## Mus musculus Serpin B10 (Serpinb10)

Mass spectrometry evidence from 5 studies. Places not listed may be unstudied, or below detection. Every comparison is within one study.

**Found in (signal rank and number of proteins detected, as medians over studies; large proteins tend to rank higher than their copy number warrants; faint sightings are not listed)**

• saliva [rank 420 of 2700 (1 study)]
• back skin [rank 1400 of 3600 (1 study)]
• RAW264.7 cells [rank 1500 of 2800 (1 study)]
• bone marrow inflammatory monocytes [rank 4200 of 6700 (1 study)]

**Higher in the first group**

• St8sia4 knockout vs wild type — inflammatory monocytes isolated from bone marrow of mice — 1.6-fold (n=4)

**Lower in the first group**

• oxaliplatin (25 uM, 48 h) vs vehicle — cultured dorsal root ganglion explants of adult wild-type mice — 1.9-fold (n=4)